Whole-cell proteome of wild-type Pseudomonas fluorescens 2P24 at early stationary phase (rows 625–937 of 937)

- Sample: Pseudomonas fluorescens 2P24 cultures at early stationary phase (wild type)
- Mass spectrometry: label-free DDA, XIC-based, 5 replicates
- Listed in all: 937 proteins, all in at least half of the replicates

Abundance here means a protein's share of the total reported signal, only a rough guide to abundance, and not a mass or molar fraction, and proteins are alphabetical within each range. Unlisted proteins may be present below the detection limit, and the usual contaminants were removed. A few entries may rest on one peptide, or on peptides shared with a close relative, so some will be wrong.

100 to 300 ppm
Gene or accession,Description
2735113785,Genome1_00037 DNA polymerase I
2735113968,Genome1_00220 hypothetical protein
2735113974,Genome1_00226 gabD glutarate-semialdehyde dehydrogenase
2735114035,Genome1_00287 D-methionine transport system substrate-binding protein
2735114042,Genome1_00294 thyA thymidylate synthase
2735114055,Genome1_00307 glycolate oxidase subunit GlcD
2735114075,Genome1_00327 Predicted oxidoreductase
2735114152,Genome1_00404 hisA 1-(5-phosphoribosyl)-5-[(5-phosphoribosylamino)methylideneamino] imidazole-4-carboxamide isomerase
2735114264,Genome1_00516 Protein of unknown function (DUF2846)
2735114319,Genome1_00571 rfaF heptosyltransferase-2
2735114364,Genome1_00616 psd phosphatidylserine decarboxylase
2735114365,Genome1_00617 thiosulfate sulfurtransferase
2735114407,Genome1_00659 nadE NH(3)-dependent NAD(+) synthetase
2735114415,Genome1_00667 livG2 amino acid/amide ABC transporter ATP-binding protein 1 HAAT family
2735114485,Genome1_00737 hypothetical protein
2735114649,Genome1_00902 nadC nicotinate-nucleotide pyrophosphorylase [carboxylating]
2735114674,Genome1_00927 dppB dipeptide transport system permease protein
2735114708,Genome1_00961 Predicted amidohydrolase
2735114721,Genome1_00974 ptsN PTS IIA-like nitrogen-regulatory protein PtsN
2735114737,Genome1_00990 hisG ATP phosphoribosyltransferase (homohexameric)
2735114748,Genome1_01001 alkK fatty-acyl-CoA synthase
2735114806,Genome1_01059 leuA 2-isopropylmalate synthase
2735114839,Genome1_01092 thrC L-threonine synthase
2735114864,Genome1_01117 prfB bacterial peptide chain release factor 2 (bRF-2)
2735115047,
2735115153,Genome1_01406 xenB 2 4-dienoyl-CoA reductase
2735115250,Genome1_01503 Nitroreductase
2735115275,Genome1_01528 cysK cysteine synthase
2735115367,Genome1_01620 flagellar hook-associated protein 2
2735115405,Genome1_01658 cheW-2 CheW protein
2735115447,Genome1_01700 ubiG 3-demethylubiquinone-9 3-methyltransferase
2735115506,Genome1_01759 cysB LysR family transcriptional regulator cys regulon transcriptional activator
2735115584,Genome1_01837 regulator of ribonuclease activity A
2735115626,Genome1_01879 rmf ribosome modulation factor
2735115695,Genome1_01948 nagZ beta-N-acetylhexosaminidase
2735115704,Genome1_01957 glycerophosphoryl diester phosphodiesterase
2735115874,Genome1_02127 L-arginine-binding protein /L-ornithine-binding protein
2735115907,Genome1_02160 beta-lactamase class C
2735115970,Genome1_02223 Putative sterol carrier protein
2735116004,Genome1_02257 H+/gluconate symporter
2735116019,Genome1_02272 gacA two component transcriptional regulator LuxR family
2735116157,Genome1_02410 galU UDP-glucose pyrophosphorylase
2735116344,Genome1_02597 NADP-dependent aldehyde dehydrogenase
2735116477,Genome1_02730 narH respiratory nitrate reductase beta subunit
2735116606,Genome1_02859 mannitol 2-dehydrogenase
2735116777,Genome1_03030 hypothetical protein
2735116782,Genome1_03035 Acyl-CoA dehydrogenase
2735117364,Genome1_03617 Nucleoside-diphosphate-sugar epimerase
2735117380,Genome1_03633 polyketide biosynthesis enoyl-CoA hydratase PksI
2735117556,Genome1_03809 nuoI NADH dehydrogenase subunit I
2735117680,Genome1_03933 carbohydrate ABC transporter substrate-binding protein CUT1 family
2735117708,Genome1_03961 gamma-glutamylputrescine oxidase
2735117725,Genome1_03978 leub1 3-isopropylmalate dehydrogenase
2735117788,Genome1_04041 amino acid adenylation domain-containing protein
2735117938,Genome1_04191 rpmF LSU ribosomal protein L32P
2735117951,Genome1_04204 kdsB 3-deoxy-manno-octulosonate cytidylyltransferase (CMP-KDO synthetase)
2735118035,Genome1_04288 actP cation/acetate symporter
2735118067,Genome1_04320 folE2 GTP cyclohydrolase I
2735118144,Genome1_04397 long-chain fatty acid transport protein
2735118151,Genome1_04404 nicotinate-nucleotide-dimethylbenzimidazole phosphoribosyltransferase
2735118158,Genome1_04411 cobO cob(I)yrinic acid a c-diamide adenosyltransferase
2735118170,Genome1_04423 hypothetical protein
2735118318,Genome1_04571 metG methionyl-tRNA synthetase
2735118336,Genome1_04589 monothiol glutaredoxin
2735118398,Genome1_04651 small conductance mechanosensitive channel
2735118511,Genome1_04764 pdxJ pyridoxine 5'-phosphate synthase
2735118514,Genome1_04767 rnc RNAse III
2735118537,Genome1_04790 aapQ amino acid ABC transporter membrane protein 1 PAAT family
2735118557,Genome1_04810 PhoH-like ATPase
2735118573,Genome1_04826 Short-chain dehydrogenase
2735118589,Genome1_04842 D-alanine--D-alanine ligase
2735118606,Genome1_04859 Osmotically-inducible protein OsmY contains BON domain
2735118621,Genome1_04874 Outer membrane protein OmpA
2735118754,Genome1_05007 hypothetical protein
2735118756,Genome1_05009 cynT1 carbonic anhydrase
2735118841,Genome1_05094 ispH 4-hydroxy-3-methylbut-2-enyl diphosphate reductase
2735118919,Genome1_05172 hypothetical protein
2735118993,Genome1_05246 hdhA aldehyde dehydrogenase
2735118997,Genome1_05250 Acetyltransferase (GNAT) family protein
2735119146,Genome1_05399 tyrZ tyrosyl-tRNA synthetase
2735119185,Genome1_05438 thiosulfate sulfurtransferase
2735119324,Genome1_05577 Uncharacterized conserved protein MAPEG superfamily
2735119412,Genome1_05665 ilvD dihydroxyacid dehydratase
2735119528,Genome1_05781 ppk polyphosphate kinase
2735119548,Genome1_05801 uroporphyrinogen III methyltransferase / synthase
2735119601,Genome1_05854 argB N-acetylglutamate kinase
2735119643,Genome1_05896 Type VI secretion system (T6SS) amidase effector protein 4

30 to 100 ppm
Gene or accession,Protein
2735113759,Genome1_00011 glyQ glycyl-tRNA synthetase alpha chain
2735113768,Genome1_00020 Uncharacterized conserved protein YecT DUF1311 family
2735113784,Genome1_00036 Protein of unknown function (DUF2782)
2735113802,Genome1_00054 cholesterol transport system auxiliary component
2735113906,Genome1_00158 glucose-6-phosphate 1-epimerase
2735113907,Genome1_00159 PA5371 acyl-CoA thioesterase YciA
2735113915,Genome1_00167 Response regulator receiver domain-containing protein
2735113938,Genome1_00190 trpB tryptophan synthase beta chain
2735113939,Genome1_00191 trpA tryptophan synthase alpha chain
2735114023,Genome1_00275 Microcystin-dependent protein
2735114051,Genome1_00303 rpiA ribose-5-phosphate isomerase
2735114117,Genome1_00369 hypothetical protein
2735114145,Genome1_00397 Fe-S cluster biosynthesis and repair protein YggX
2735114149,Genome1_00401 hisB imidazoleglycerol-phosphate dehydratase
2735114200,Genome1_00452 formiminoglutamase
2735114213,Genome1_00465 sec-independent protein translocase protein TatB
2735114244,Genome1_00496 DamX protein
2735114290,Genome1_00542 chromosome partitioning protein
2735114299,Genome1_00551 potassium efflux system protein
2735114355,Genome1_00607 parE DNA topoisomerase IV subunit B
2735114358,Genome1_00610 parC DNA topoisomerase IV subunit A
2735114361,Genome1_00613 serB phosphoserine phosphatase
2735114375,Genome1_00627 N-acetylmuramoyl-L-alanine amidase
2735114376,Genome1_00628 mutL DNA mismatch repair protein MutL
2735114410,Genome1_00662 pcd aldehyde dehydrogenase (NAD+)
2735114435,Genome1_00687 cbpA curved DNA-binding protein
2735114474,Genome1_00726 fis DNA-binding protein Fis
2735114503,Genome1_00755 RIO kinase 1
2735114621,Genome1_00874 fur Fur family transcriptional regulator ferric uptake regulator
2735114643,Genome1_00896 truB tRNA pseudouridine synthase B
2735114693,Genome1_00946 4-carboxymuconolactone decarboxylase
2735114726,Genome1_00979 lipopolysaccharide export system protein LptA
2735114747,Genome1_01000 alpha-1 6-rhamnosyltransferase
2735114750,Genome1_01003 Protein of unknown function (DUF1329)
2735114798,Genome1_01051 ispG 4-hydroxy-3-methylbut-2-en-1-yl diphosphate synthase
2735114802,Genome1_01055 der GTP-binding protein
2735114906,Genome1_01159 pyrH uridylate kinase
2735114910,Genome1_01163 1-deoxy-D-xylulose 5-phosphate reductoisomerase
2735114932,Genome1_01185 surE 5'-nucleotidase /3'-nucleotidase /exopolyphosphatase
2735114995,Genome1_01248 Type IV secretory pathway VirJ component
2735115165,Genome1_01418 beta-glucosidase
2735115212,Genome1_01465 hypothetical protein
2735115242,Genome1_01495 5-carboxymethyl-2-hydroxymuconate isomerase
2735115271,Genome1_01524 PA2707 MoxR-like ATPase
2735115297,Genome1_01550 Superfamily II DNA and RNA helicase
2735115374,Genome1_01627 fliF flagellar M-ring protein FliF
2735115397,Genome1_01650 cheY two-component system chemotaxis family response regulator CheY
2735115416,Genome1_01669 cytochrome c-type biogenesis protein CcmH
2735115434,Genome1_01687 fumC fumarase class II
2735115445,Genome1_01698 NAD(P)-dependent dehydrogenase short-chain alcohol dehydrogenase family
2735115446,Genome1_01699 phosphoglycolate phosphatase
2735115452,Genome1_01705 pheA chorismate mutase
2735115455,Genome1_01708 cytidylate kinase
2735115458,Genome1_01711 ihfB integration host factor subunit beta
2735115483,Genome1_01736 hypothetical protein
2735115530,Genome1_01783 yebR GAF domain-containing protein
2735115640,Genome1_01893 DNA ligase (NAD+)
2735115665,Genome1_01918 ccoN-2 cytochrome c oxidase cbb3-type subunit 1
2735115687,Genome1_01940 faoB 3-ketoacyl-CoA thiolase
2735115689,Genome1_01942 topA DNA topoisomerase I
2735115802,Genome1_02055 sstT serine/threonine transporter
2735115811,Genome1_02064 folD2 methenyltetrahydrofolate cyclohydrolase /5 10-methylenetetrahydrofolate dehydrogenase (NADP+)
2735115886,Genome1_02139 selD selenophosphate synthase
2735115978,Genome1_02231 metH methionine synthase (B12-dependent)
2735115984,Genome1_02237 cobalt transporter subunit CbtB
2735115985,Genome1_02238 cobW cobalamin biosynthesis protein CobW
2735115987,Genome1_02240 protoporphyrin IX magnesium-chelatase
2735116025,Genome1_02278 NAD(P)H dehydrogenase (quinone)
2735116136,Genome1_02389 hypothetical protein
2735116330,Genome1_02583 ATPase family associated with various cellular activities (AAA)
2735116440,Genome1_02693 uroporphyrin-III C-methyltransferase
2735116446,Genome1_02699 protein NirF
2735116463,Genome1_02716 Pyridoxamine 5'-phosphate oxidase
2735116595,Genome1_02848 ATPase components of ABC transporters with duplicated ATPase domains
2735116600,Genome1_02853 Glucose/arabinose dehydrogenase beta-propeller fold
2735116758,Genome1_03011 fumarylacetoacetate hydrolase
2735116778,Genome1_03031 DNA-binding transcriptional regulator LysR family
2735116840,Genome1_03093 Penicillin amidase
2735116931,Genome1_03184 pedI aldehyde dehydrogenase
2735117142,Genome1_03395 carboxynorspermidine dehydrogenase
2735117216,Genome1_03469 multidrug efflux pump
2735117349,Genome1_03602 transcriptional regulator IclR family
2735117385,Genome1_03638 polyketide biosynthesis acyl carrier protein
2735117392,Genome1_03645 Acyl transferase domain-containing protein
2735117524,Genome1_03777 cysG uroporphyrinogen-III C-methyltransferase /precorrin-2 dehydrogenase
2735117609,Genome1_03862 rpmI LSU ribosomal protein L35P
2735117617,Genome1_03870 purine nucleosidase
2735117623,Genome1_03876 rbsB monosaccharide ABC transporter substrate-binding protein CUT2 family
2735117787,Genome1_04040 putative ATP-binding cassette transporter
2735117793,Genome1_04046 amino acid adenylation domain-containing protein
2735117836,Genome1_04089 hypothetical protein
2735117847,Genome1_04100 Inactive transglutaminase fused to 7 transmembrane helices
2735117934,Genome1_04187 acpP acyl carrier protein
2735117936,Genome1_04189 fabD
2735118005,Genome1_04258 uncharacterized domain 1-containing protein
2735118008,Genome1_04261 gpsA glycerol-3-phosphate dehydrogenase (NAD(P)+)
2735118021,Genome1_04274 hypothetical protein
2735118108,Genome1_04361 NADPH:quinone reductase
2735118109,Genome1_04362 prc C-terminal processing peptidase-1. Serine peptidase. MEROPS family S41A
2735118217,Genome1_04470 L-glutamine synthetase
2735118247,Genome1_04500 hypothetical protein
2735118253,Genome1_04506 argR transcriptional regulator AraC family
2735118331,Genome1_04584 pyrC dihydroorotase
2735118350,Genome1_04603 gltJ L-glutamate ABC transporter membrane protein /L-aspartate ABC transporter membrane protein
2735118540,Genome1_04793 rhlB ATP-dependent RNA helicase RhlB
2735118595,Genome1_04848 UDP-N-acetylmuramoyl-tripeptide--D-alanyl-D-alanine ligase
2735118633,Genome1_04886 nitric oxide dioxygenase
2735118638,Genome1_04891 gluconate 2-dehydrogenase
2735118684,Genome1_04937 glutathione peroxidase
2735118709,Genome1_04962 upp uracil phosphoribosyltransferase
2735118733,Genome1_04986 ychF hypothetical protein
2735118749,Genome1_05002 gamma-glutamyltransferase 1 Threonine peptidase. MEROPS family T03
2735118762,Genome1_05015 hypothetical protein
2735118796,Genome1_05049 pcnB poly(A) polymerase
2735118817,Genome1_05070 ndh NADH dehydrogenase
2735118853,Genome1_05106 ispB octaprenyl-diphosphate synthase
2735118878,Genome1_05131 cstA carbon starvation protein
2735118955,Genome1_05208 miaB tRNA-i(6)A37 thiotransferase enzyme MiaB
2735119015,Genome1_05268 Lysophospholipase alpha-beta hydrolase superfamily
2735119021,Genome1_05274 Uncharacterized conserved protein YgiB involved in bioifilm formation UPF0441/DUF1190 family
2735119033,Genome1_05286 Uncharacterized conserved protein YfaA DUF2138 family
2735119041,Genome1_05294 ribA GTP cyclohydrolase II
2735119164,Genome1_05417 trpE anthranilate synthase component I
2735119206,Genome1_05459 pqqC pyrroloquinoline-quinone synthase
2735119211,Genome1_05464 hypothetical protein
2735119375,Genome1_05628 hypothetical protein
2735119404,Genome1_05657 coaD Phosphopantetheine adenylyltransferase
2735119473,Genome1_05726 L-glutamine synthetase
2735119475,Genome1_05728 spuI glutamate--putrescine ligase
2735119489,Genome1_05742 adenylate cyclase
2735119497,Genome1_05750 aminomethyltransferase
2735119503,Genome1_05756 hypothetical protein
2735119527,Genome1_05780 ppx Ppx/GppA phosphatase
2735119549,Genome1_05802 hemC hydroxymethylbilane synthase
2735119596,Genome1_05849 peptide/nickel transport system substrate-binding protein
2735119612,Genome1_05865 hypothetical protein
2735119614,Genome1_05867 outer membrane transport energization protein ExbB
2735119617,Genome1_05870 oxyR transcriptional regulator LysR family
2735119636,Genome1_05889 type VI secretion system protein ImpJ
2735119644,Genome1_05897 hypothetical protein
2735119653,Genome1_05906 hypothetical protein
2735119728,Genome1_05981 mnmG tRNA uridine 5-carboxymethylaminomethyl modification enzyme
2735119730,Genome1_05983 yidC protein translocase subunit yidC

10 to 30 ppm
Gene or accession,Name
2735113774,Genome1_00026 metQ2 D-methionine transport system substrate-binding protein
2735113817,Genome1_00069 shikimate dehydrogenase
2735113826,Genome1_00078 rsmB 16S rRNA m(5)C-967 methyltransferase
2735114006,Genome1_00258 type I secretion C-terminal target domain (VC_A0849 subclass)
2735114018,Genome1_00270 RND family efflux transporter MFP subunit
2735114335,Genome1_00587 ATP-binding cassette subfamily B MsbA
2735114360,Genome1_00612 Uncharacterized membrane protein affecting hemolysin expression
2735114436,Genome1_00688 chaperone modulatory protein CbpM
2735114631,Genome1_00884 RNA-binding protein
2735114893,Genome1_01146 dapE succinyldiaminopimelate desuccinylase
2735114914,Genome1_01167 lpxD UDP-3-O-[3-hydroxymyristoyl] glucosamine N-acyltransferase
2735114916,Genome1_01169 lpxA acyl-[acyl-carrier-protein]--UDP-N-acetylglucosamine O-acyltransferase
2735115068,Genome1_01321 hemoglobin/transferrin/lactoferrin receptor protein
2735115418,Genome1_01671 hypothetical protein
2735115430,Genome1_01683 polyphosphate:AMP phosphotransferase
2735115518,Genome1_01771 aroH 3-deoxy-D-arabinoheptulosonate-7-phosphate synthase
2735115547,Genome1_01800 moaB-1 molybdenum cofactor biosynthesis protein B
2735115632,Genome1_01885 transcriptional regulator GntR family
2735115637,Genome1_01890 transcriptional regulator GntR family
2735115668,Genome1_01921 cytochrome c oxidase cbb3-type subunit 4
2735115909,Genome1_02162 NAD(P)-dependent dehydrogenase short-chain alcohol dehydrogenase family
2735116080,Genome1_02333 Polysaccharide deacetylase
2735116146,Genome1_02399 nitronate monooxygenase
2735116669,Genome1_02922 mexT transcriptional regulator LysR family
2735116687,Genome1_02940 protein of unknown function (DUF903)
2735117215,Genome1_03468 membrane fusion protein multidrug efflux system
2735117343,Genome1_03596 PLD-like domain-containing protein
2735117394,Genome1_03647 Acyl transferase domain-containing protein
2735117502,Genome1_03755 hypothetical protein
2735117555,Genome1_03808 nuoH NADH dehydrogenase subunit H
2735117722,Genome1_03975 FimV N-terminal domain-containing protein
2735117833,Genome1_04086 Uncharacterized iron-regulated membrane protein
2735117837,Genome1_04090 zinc transport system substrate-binding protein
2735117933,Genome1_04186 fabF 3-oxoacyl-[acyl-carrier-protein] synthase II
2735117950,Genome1_04203 protein tyrosine phosphatase
2735118051,Genome1_04304 sbp2 sulfate transport system substrate-binding protein
2735118055,Genome1_04308 hypothetical protein
2735118086,Genome1_04339 minE cell division topological specificity factor MinE
2735118214,Genome1_04467 flagella synthesis protein FlgN
2735118378,Genome1_04631 tol-pal system protein YbgF
2735118517,Genome1_04770 lipopolysaccharide export system permease protein
2735118596,Genome1_04849 murE UDP-N-acetylmuramoylalanyl-D-glutamate--2 6-diaminopimelate ligase
2735118685,Genome1_04938 slyD FKBP-type peptidyl prolyl cis-trans isomerase /Apo-metallochaperone SlyD
2735118686,Genome1_04939 pta phosphotransacetylase
2735118850,Genome1_05103 obgE GTP-binding protein
2735118921,Genome1_05174 Glycosyltransferase involved in cell wall bisynthesis
2735119036,Genome1_05289 ispA farnesyl-diphosphate synthase
2735119153,Genome1_05406 Uncharacterized membrane protein YhaH DUF805 family
2735119249,Genome1_05502 fdhA-1 glutathione-independent formaldehyde dehydrogenase
2735119274,Genome1_05527 Protein of unknown function (DUF3010)
2735119487,Genome1_05740 argA N-acetylglutamate synthase
2735119547,Genome1_05800 HemY protein
2735119592,Genome1_05845 hypothetical protein
2735119610,Genome1_05863 spoT (p)ppGpp synthetase RelA/SpoT family
2735119613,Genome1_05866 Nucleoside-diphosphate-sugar epimerase
2735119638,Genome1_05891 FHA domain protein
2735119655,Genome1_05908 hypothetical protein
2735119686,Genome1_05939 dihydrolipoamide dehydrogenase

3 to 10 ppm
Id,Name
2735114359,Genome1_00611 hypothetical protein
2735114699,Genome1_00952 gatC aspartyl/glutamyl-tRNA(Asn/Gln) amidotransferase subunit C
2735115639,Genome1_01892 zipA cell division protein ZipA
2735116336,Genome1_02589 Uncharacterized protein
2735116626,Genome1_02879 multidrug efflux pump
2735117143,Genome1_03396 nspC carboxynorspermidine decarboxylase
2735117324,Genome1_03577 Putative intracellular protease/amidase
2735117947,Genome1_04200 isoquinoline 1-oxidoreductase beta subunit
2735118174,Genome1_04427 cysM cysteine synthase B
2735118474,Genome1_04727 amino acid/polyamine/organocation transporter APC superfamily
2735118594,Genome1_04847 mraY Phospho-N-acetylmuramoyl-pentapeptide-transferase
2735118791,Genome1_05044 dksA transcriptional regulator TraR/DksA family
2735118803,Genome1_05056 protein of unknown function (DUF748)
2735118922,Genome1_05175 Methyltransferase domain-containing protein
2735119053,Genome1_05306 thioredoxin
2735119315,Genome1_05568 epd erythrose 4-phosphate dehydrogenase
2735119687,Genome1_05940 hypothetical protein

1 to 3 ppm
Gene or accession,Protein
2735113926,Genome1_00178 hupA bacterial nucleoid protein HU alpha subunit
2735114095,Genome1_00347 3-hydroxyacyl-CoA dehydrogenase
2735115840,Genome1_02093 catalase
2735116002,Genome1_02255 acetoacetyl-CoA synthetase
2735118559,Genome1_04812 hypothetical protein
2735118676,Genome1_04929 hypothetical protein
2735118693,Genome1_04946 Uncharacterized conserved protein contains GH25 family domain

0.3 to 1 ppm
Id,Description
2735114677,Genome1_00930 dipeptide transport system substrate-binding protein